IPO9 (Importin 9) in Sus scrofa

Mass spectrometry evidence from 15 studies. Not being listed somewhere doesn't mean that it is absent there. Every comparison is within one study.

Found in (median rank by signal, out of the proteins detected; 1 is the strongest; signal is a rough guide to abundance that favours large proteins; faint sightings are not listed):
  heart: rank 840 of 2400 (1 study)
  pancreatic ductal organoids: rank 1600 of 8300 (1 study)
  anterior pituitary cells: rank 1800 of 6400 (1 study)
  caudate nucleus: rank 1800 of 5100 (1 study)
  ileum: rank 1500 of 3300 (1 study)
  skeletal muscle: rank 1400 of 3000 (1 study)
  breast: rank 1200 of 2200 (1 study)
  granulosa cells: rank 1500 of 3100 (1 study)
  cerebral cortex: rank 1900 of 4600 (1 study)
  longissimus dorsi muscle: rank 2000 of 5100 (1 study)
  stomach fundus: rank 1400 of 2400 (1 study)
  pancreas: rank 2300 of 6500 (2 studies, 2200 to 2400)
  proximal colon: rank 1900 of 3500 (1 study)
  endometrium: rank 2400 of 5100 (1 study)
  jejunum: rank 2000 of 3500 (1 study)
  distal colon: rank 2100 of 3200 (1 study)
  stomach pylorus: rank 2100 of 3000 (1 study)
  cecum: rank 2300 of 3500 (1 study)
  liver: rank 2900 of 5600 (1 study)
  lung: rank 3800 of 6100 (1 study)

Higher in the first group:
  PEDV infection vs uninfected control, in jejunum of 7-day-old piglets: 1.6x (n=7)